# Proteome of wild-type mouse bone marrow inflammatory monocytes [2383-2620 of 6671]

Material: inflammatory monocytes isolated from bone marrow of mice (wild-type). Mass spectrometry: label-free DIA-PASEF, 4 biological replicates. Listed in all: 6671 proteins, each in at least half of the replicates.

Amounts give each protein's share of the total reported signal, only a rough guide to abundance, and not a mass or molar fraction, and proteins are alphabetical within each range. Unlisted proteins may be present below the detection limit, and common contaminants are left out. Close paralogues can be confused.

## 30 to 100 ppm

| gene | accession | protein |
| --- | --- | --- |
| Acad9 | Q8JZN5 | Complex I assembly factor ACAD9, mitochondrial |
| Add3 | Q9QYB5 | Gamma-adducin |
| Adgre5 | Q9Z0M6 | Adhesion G protein-coupled receptor E5 |
| Afg3l1 | Q920A7 | Mitochondrial inner membrane m-AAA protease component AFG3L1 |
| Agl | F8VPN4 | Glycogen debranching enzyme |
| Ahctf1 | Q8CJF7 | Protein ELYS |
| Akap10 | O88845 | A-kinase anchor protein 10, mitochondrial |
| Aldh3a2 | P47740 | Aldehyde dehydrogenase family 3 member A2 |
| Anks1 | A0A3B2WAQ7 | Ankyrin repeat and SAM domain containing 1 |
| Anln | Q8K298 | Anillin |
| Ano6 | Q6P9J9 | Anoctamin-6 |
| Ap2m1 | P84091 | AP-2 complex subunit mu |
| Apobec3 | Q99J72 | DNA dC->dU-editing enzyme APOBEC-3 |
| Arid1b | E9Q4N7 | AT-rich interactive domain-containing protein 1B |
| Asph | Q8BSY0 | Aspartyl/asparaginyl beta-hydroxylase |
| Atg3 | Q9CPX6 | Ubiquitin-like-conjugating enzyme ATG3 |
| Atp5pf | P97450 | ATP synthase peripheral stalk subunit F6, mitochondrial |
| Bag6 | Q9Z1R2 | Large proline-rich protein BAG6 |
| Bcl7b/Bcl7a | Q921K9 | B-cell CLL/lymphoma 7 protein family member B |
| Bub1b | Q9Z1S0 | Mitotic checkpoint serine/threonine-protein kinase BUB1 beta |
| Cab39 | Q06138 | Calcium-binding protein 39 |
| Camk2g | Q923T9 | Calcium/calmodulin-dependent protein kinase type II subunit gamma |
| Ccdc59 | Q8R2N0 | Thyroid transcription factor 1-associated protein 26 |
| Ccdc86 | Q9JJ89 | Coiled-coil domain-containing protein 86 |
| Ccnb2 | P30276 | G2/mitotic-specific cyclin-B2 |
| Cdk2 | P97377 | Cyclin-dependent kinase 2 |
| Cdk2ap1 | O35207 | Cyclin-dependent kinase 2-associated protein 1 |
| Cebpa | P53566 | CCAAT/enhancer-binding protein alpha |
| Celf1 | P28659 | CUGBP Elav-like family member 1 |
| Chtf18 | Q8BIW9 | Chromosome transmission fidelity protein 18 homolog |
| Clcc1 | Q99LI2 | Chloride channel CLIC-like protein 1 |
| Clns1a | Q61189 | Methylosome subunit pICln |
| Clpx | Q9JHS4 | ATP-dependent clpX-like chaperone, mitochondrial |
| Commd3 | Q63829 | COMM domain-containing protein 3 |
| Cops5 | O35864 | COP9 signalosome complex subunit 5 |
| Cops7a | Q9CZ04 | COP9 signalosome complex subunit 7a |
| Coq6 | Q8R1S0 | Ubiquinone biosynthesis monooxygenase COQ6, mitochondrial |
| Cox17 | P56394 | Cytochrome c oxidase copper chaperone |
| Cox7c | P17665 | Cytochrome c oxidase subunit 7C, mitochondrial |
| Cpsf3 | Q9QXK7 | Cleavage and polyadenylation specificity factor subunit 3 |
| Ctss | O70370 | Cathepsin S |
| Cul4a | Q3TCH7 | Cullin-4A |
| Cyb5r3 | Q9DCN2 | NADH-cytochrome b5 reductase 3 |
| Ddx56 | Q9D0R4 | Probable ATP-dependent RNA helicase DDX56 |
| Dennd4b | Q3U1Y4 | DENN domain-containing protein 4B |
| Dhfr | P00375 | Dihydrofolate reductase |
| Dnmt3a | O88508 | DNA (cytosine-5)-methyltransferase 3A |
| Dpp8 | Q80YA7 | Dipeptidyl peptidase 8 |
| Eif1 | P48024 | Eukaryotic translation initiation factor 1 |
| Eif2a | Q8BJW6 | Eukaryotic translation initiation factor 2A |
| Eif5 | P59325 | Eukaryotic translation initiation factor 5 |
| Elac2 | Q80Y81 | Zinc phosphodiesterase ELAC protein 2 |
| Eloa | Q8CB77 | Elongin-A |
| Endod1 | Q8C522 | Endonuclease domain-containing 1 protein |
| Entpd1 | P55772 | Ectonucleoside triphosphate diphosphohydrolase 1 |
| Ep400 | Q8CHI8 | E1A-binding protein p400 |
| Epm2aip1 | Q8VEH5 | EPM2A-interacting protein 1 |
| Eps15l1 | Q60902 | Epidermal growth factor receptor substrate 15-like 1 |
| Ergic1 | Q9DC16 | Endoplasmic reticulum-Golgi intermediate compartment protein 1 |
| Ergic3 | Q9CQE7 | Endoplasmic reticulum-Golgi intermediate compartment protein 3 |
| Exoc2 | Q9D4H1 | Exocyst complex component 2 |
| Exoc6 | A0A5F8MP92 | Exocyst complex component |
| Exosc5 | Q9CRA8 | Exosome complex component RRP46 |
| Faim | Q9WUD8 | Fas apoptotic inhibitory molecule 1 |
| Fam3c | Q91VU0 | Protein FAM3C |
| Fkbp8 | O35465 | Peptidyl-prolyl cis-trans isomerase FKBP8 |
| Flnc | Q8VHX6 | Filamin-C |
| Flot1 | O08917 | Flotillin-1 |
| Fnbp1 | Q80TY0 | Formin-binding protein 1 |
| Gbp7 | Q91Z40 | Guanylate-binding protein 7 |
| Gemin5 | Q8BX17 | Gem-associated protein 5 |
| Gfer | P56213 | FAD-linked sulfhydryl oxidase ALR |
| Gigyf2 | Q6Y7W8 | GRB10-interacting GYF protein 2 |
| Git1 | Q68FF6 | ARF GTPase-activating protein GIT1 |
| Glb1 | P23780 | Beta-galactosidase |
| Glul | P15105 | Glutamine synthetase |
| Golga5 | Q9QYE6 | Golgin subfamily A member 5 |
| Golgb1 | E9PVZ8 | Golgi autoantigen, golgin subfamily b, macrogolgin 1 |
| Gphn | Q8BUV3 | Gephyrin |
| Grhpr | Q91Z53 | Glyoxylate reductase/hydroxypyruvate reductase |
| Grk6 | O70293 | G protein-coupled receptor kinase 6 |
| Gtf2b | P62915 | Transcription initiation factor IIB |
| Gtf3c4 | Q8BMQ2 | General transcription factor 3C polypeptide 4 |
| H1-0 | P10922 | Histone H1.0 |
| H1-2 | P15864 | Histone H1.2 |
| Hck | P08103 | Tyrosine-protein kinase HCK |
| Hdac5 | Q9Z2V6 | Histone deacetylase 5 |
| Hgs | Q99LI8 | Hepatocyte growth factor-regulated tyrosine kinase substrate |
| Hibch | Q8QZS1 | 3-hydroxyisobutyryl-CoA hydrolase, mitochondrial |
| Hmga1 | P17095 | High mobility group protein HMG-I/HMG-Y |
| Htt | P42859 | Huntingtin |
| Ing5 | Q9D8Y8 | Inhibitor of growth protein 5 |
| Ipo8 | Q7TMY7 | Importin-8 |
| Ivns1abp | Q920Q8 | Influenza virus NS1A-binding protein homolog |
| Jagn1 | Q5XKN4 | Protein jagunal homolog 1 |
| Jmjd1c | Q69ZK6 | Probable JmjC domain-containing histone demethylation protein 2C |
| Kat2a | Q9JHD2 | Histone acetyltransferase KAT2A |
| Kat8 | Q9D1P2 | Histone acetyltransferase KAT8 |
| Kcmf1 | Q80UY2 | E3 ubiquitin-protein ligase KCMF1 |
| Kgd4 | Q9CQX8 | Alpha-ketoglutarate dehydrogenase component 4 |
| Kif23 | E9Q5G3 | Kinesin-like protein KIF23 |
| Kif2a | P28740 | Kinesin-like protein KIF2A |
| Kif2c | Q922S8 | Kinesin-like protein KIF2C |
| Lcn2 | P11672 | Neutrophil gelatinase-associated lipocalin |
| Leng8 | Q8CBY3 | Leukocyte receptor cluster member 8 homolog |
| Lsm4 | Q9QXA5 | U6 snRNA-associated Sm-like protein LSm4 |
| Ly9 | Q01965 | T-lymphocyte surface antigen Ly-9 |
| Man1b1 | A2AJ15 | Endoplasmic reticulum mannosyl-oligosaccharide 1,2-alpha-mannosidase |
| Manba | Q8K2I4 | Beta-mannosidase |
| Map7d1 | A2AJI0 | MAP7 domain-containing protein 1 |
| Mb | P04247 | Myoglobin |
| Mdn1 | A2ANY6 | Midasin |
| Mgst1 | Q91VS7 | Microsomal glutathione S-transferase 1 |
| Mpp1 | P70290 | 55 kDa erythrocyte membrane protein |
| Mrpl13 | Q9D1P0 | Large ribosomal subunit protein uL13m |
| Mrpl24 | Q9CQ06 | Large ribosomal subunit protein uL24m |
| Mrpl55 | Q9CZ83 | Large ribosomal subunit protein mL55 |
| Mrps22 | Q9CXW2 | Small ribosomal subunit protein mS22 |
| Mrps27 | Q8BK72 | Small ribosomal subunit protein mS27 |
| Msrb1 | Q9JLC3 | Methionine-R-sulfoxide reductase B1 |
| Mtnd4 | P03911 | NADH-ubiquinone oxidoreductase chain 4 |
| Mtr | A6H5Y3 | Methionine synthase |
| Mtx1 | P47802 | Metaxin-1 |
| Napg | Q9CWZ7 | Gamma-soluble NSF attachment protein |
| Nat10 | Q8K224 | RNA cytidine acetyltransferase |
| Nckipsd | Q9ESJ4 | NCK-interacting protein with SH3 domain |
| Ndc1 | Q8VCB1 | Nucleoporin NDC1 |
| Ndufaf2 | Q59J78 | NADH dehydrogenase [ubiquinone] 1 alpha subcomplex assembly factor 2 |
| Ndufaf3 | Q9JKL4 | NADH dehydrogenase [ubiquinone] 1 alpha subcomplex assembly factor 3 |
| Ndufb8 | Q9D6J5 | NADH dehydrogenase [ubiquinone] 1 beta subcomplex subunit 8, mitochondrial |
| Nfkb1 | P25799 | Nuclear factor NF-kappa-B p105 subunit |
| Nhp2 | Q9CRB2 | H/ACA ribonucleoprotein complex subunit 2 |
| Nipsnap2 | O55126 | Protein NipSnap homolog 2 |
| Nme4 | Q9WV84 | Nucleoside diphosphate kinase, mitochondrial |
| Nol12 | Q8BG17 | Nucleolar protein 12 |
| Nsd2 | Q8BVE8 | Histone-lysine N-methyltransferase NSD2 |
| Nsd3 | Q6P2L6 | Histone-lysine N-methyltransferase NSD3 |
| Nub1 | P54729 | NEDD8 ultimate buster 1 |
| Nubp2 | Q9R061 | Cytosolic Fe-S cluster assembly factor NUBP2 |
| Nufip2 | Q5F2E7 | FMR1-interacting protein NUFIP2 |
| Nxf1 | Q99JX7 | Nuclear RNA export factor 1 |
| Oas3 | Q8VI93 | 2'-5'-oligoadenylate synthase 3 |
| Otulin | Q3UCV8 | Ubiquitin thioesterase otulin |
| Pals2 | Q9JLB0 | Protein PALS2 |
| Parl | Q5XJY4 | Presenilin-associated rhomboid-like protein, mitochondrial |
| Parn | Q8VDG3 | Poly(A)-specific ribonuclease PARN |
| Pbdc1 | Q9D0B6 | Protein PBDC1 |
| Pcf11 | G3X9Z4 | Pre-mRNA cleavage complex 2 protein Pcf11 |
| Pcif1 | P59114 | mRNA (2'-O-methyladenosine-N(6)-)-methyltransferase |
| Pdcd11 | Q6NS46 | Protein RRP5 homolog |
| Pdp1 | Q3UV70 | [Pyruvate dehydrogenase [acetyl-transferring]]-phosphatase 1, mitochondrial |
| Pigt | Q8BXQ2 | GPI-anchor transamidase component PIGT |
| Pik3c3 | Q6PF93 | Phosphatidylinositol 3-kinase catalytic subunit type 3 |
| Pik3r4 | Q8VD65 | Phosphoinositide 3-kinase regulatory subunit 4 |
| Pin4 | Q9CWW6 | Peptidyl-prolyl cis-trans isomerase NIMA-interacting 4 |
| Pip4k2c | Q91XU3 | Phosphatidylinositol 5-phosphate 4-kinase type-2 gamma |
| Pla2g4a | P47713 | Cytosolic phospholipase A2 |
| Plbd1 | A0A0R4J0B2 | Phospholipase B-like |
| Polr2b | Q8CFI7 | DNA-directed RNA polymerase II subunit RPB2 |
| Polr2c | P97760 | DNA-directed RNA polymerase II subunit RPB3 |
| Pop7 | Q9DCH2 | Ribonuclease P protein subunit p20 |
| Pphln1 | Q8K2H1 | Periphilin-1 |
| Ppp6r1 | Q7TSI3 | Serine/threonine-protein phosphatase 6 regulatory subunit 1 |
| Preb | Q9WUQ2 | Guanine nucleotide-exchange factor SEC12 |
| Prex1 | Q69ZK0 | Phosphatidylinositol 3,4,5-trisphosphate-dependent Rac exchanger 1 protein |
| Prkag1 | O54950 | 5'-AMP-activated protein kinase subunit gamma-1 |
| Prp4k | Q61136 | Serine/threonine-protein kinase PRP4 homolog |
| Prune2 | Q52KR3 | Protein prune homolog 2 |
| Psmf1 | Q8BHL8 | Proteasome inhibitor PI31 subunit |
| Ptprj | Q64455 | Receptor-type tyrosine-protein phosphatase eta |
| Qki | Q9QYS9 | KH domain-containing RNA-binding protein QKI |
| Rab3gap2 | Q8BMG7 | Rab3 GTPase-activating protein non-catalytic subunit |
| Ranbp9 | P69566 | Ran-binding protein 9 |
| Rapgef2 | Q8CHG7 | Rap guanine nucleotide exchange factor 2 |
| Rars2 | Q3U186 | Probable arginine--tRNA ligase, mitochondrial |
| Rb1 | P13405 | Retinoblastoma-associated protein |
| Rbbp6 | P97868 | E3 ubiquitin-protein ligase RBBP6 |
| Rbm28 | Q8CGC6 | RNA-binding protein 28 |
| Rcbtb2 | Q99LJ7 | RCC1 and BTB domain-containing protein 2 |
| Rcn1 | Q05186 | Reticulocalbin-1 |
| Rfc2 | Q9WUK4 | Replication factor C subunit 2 |
| Rfc3 | Q8R323 | Replication factor C subunit 3 |
| Rheb | Q921J2 | GTP-binding protein Rheb |
| Riok1 | Q922Q2 | Serine/threonine-protein kinase RIO1 |
| Ripor2 | Q80U16 | Rho family-interacting cell polarization regulator 2 |
| Rnaseh2a | Q9CWY8 | Ribonuclease H2 subunit A |
| Rnasel | Q05921 | 2-5A-dependent ribonuclease |
| Rnf126 | Q91YL2 | E3 ubiquitin-protein ligase RNF126 |
| Rps6ka5 | Q8C050 | Ribosomal protein S6 kinase alpha-5 |
| Rrp12 | Q6P5B0 | RRP12-like protein |
| Scrib | Q80U72 | Protein scribble homolog |
| Selp | Q01102 | P-selectin |
| Serpine2 | Q07235 | Glia-derived nexin |
| Setd2 | E9Q5F9 | Histone-lysine N-methyltransferase SETD2 |
| Sipa1 | E9Q0Y4 | Signal-induced proliferation associated gene 1 |
| Smpdl3a | P70158 | Cyclic GMP-AMP phosphodiesterase SMPDL3A |
| Sowahc | Q8C0J6 | Ankyrin repeat domain-containing protein SOWAHC |
| Spag9 | Q58A65 | C-Jun-amino-terminal kinase-interacting protein 4 |
| Spg21 | Q9CQC8 | Maspardin |
| Spr | Q64105 | Sepiapterin reductase |
| Strn4 | P58404 | Striatin-4 |
| Tbc1d17 | Q8BYH7 | TBC1 domain family member 17 |
| Tbck | Q8BM85 | TBC domain-containing protein kinase-like protein |
| Tbl1x | Q9QXE7 | F-box-like/WD repeat-containing protein TBL1X |
| Tcerg1 | Q8CGF7 | Transcription elongation regulator 1 |
| Tdrd3 | Q91W18 | Tudor domain-containing protein 3 |
| Tfg | Q9Z1A1 | TFG protein |
| Thoc2 | B1AZI6 | THO complex subunit 2 |
| Thumpd1 | Q99J36 | THUMP domain-containing protein 1 |
| Tm9sf4 | Q8BH24 | Transmembrane 9 superfamily member 4 |
| Tmco1 | Q921L3 | Calcium load-activated calcium channel |
| Tra2a | A0A0N4SVC2 | Transformer 2 alpha |
| Trabd | Q99JY4 | TraB domain-containing protein |
| Trappc8 | A0A286YCX6 | Trafficking protein particle complex 8 |
| Trip4 | Q9QXN3 | Activating signal cointegrator 1 |
| Trpv2 | Q9WTR1 | Transient receptor potential cation channel subfamily V member 2 |
| Tsc22d1 | D3YW86 | TSC22 domain family, member 1 |
| Tsg101 | Q61187 | Tumor susceptibility gene 101 protein |
| Tsr1 | Q5SWD9 | Pre-rRNA-processing protein TSR1 homolog |
| Tubg1 | P83887 | Tubulin gamma-1 chain |
| Tubgcp3 | P58854 | Gamma-tubulin complex component 3 |
| Ube2j1 | Q9JJZ4 | Ubiquitin-conjugating enzyme E2 J1 |
| Ube2r2 | Q6ZWZ2 | Ubiquitin-conjugating enzyme E2 R2 |
| Ube2z | Q3UE37 | Ubiquitin-conjugating enzyme E2 Z |
| Ubxn6 | Q99PL6 | UBX domain-containing protein 6 |
| Unc119 | Q9Z2R6 | Protein unc-119 homolog A |
| Usp15 | Q8R5H1 | Ubiquitin carboxyl-terminal hydrolase 15 |
| Vav3 | Q9R0C8 | Guanine nucleotide exchange factor VAV3 |
| Vipas39 | Q8BGQ1 | Spermatogenesis-defective protein 39 homolog |
| Vps16 | Q920Q4 | Vacuolar protein sorting-associated protein 16 homolog |
| Vps45 | P97390 | Vacuolar protein sorting-associated protein 45 |
| Wbp2 | P97765 | WW domain-binding protein 2 |
| Wdr3 | Q8BHB4 | WD repeat-containing protein 3 |
| Wdr5 | P61965 | WD repeat-containing protein 5 |
| Wdr70 | G3X934 | WD repeat domain 70 |
| Xpo6 | Q924Z6 | Exportin-6 |
| Zc3h14 | Q8BJ05 | Zinc finger CCCH domain-containing protein 14 |
| Zfp53 | Q9Z117 | KRAB-containing zinc-finger protein KRAZ1 |